# Sus scrofa Acyl-CoA-binding domain-containing protein 6 (ACBD6)

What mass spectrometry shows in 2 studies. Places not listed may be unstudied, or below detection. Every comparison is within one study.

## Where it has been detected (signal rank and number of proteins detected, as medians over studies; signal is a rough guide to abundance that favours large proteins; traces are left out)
- caudate nucleus: no. 3100 of 5100 (1 study)
- cerebral cortex: no. 3000 of 4600 (1 study)
- pancreatic ductal organoids: no. 5100 of 8300 (1 study)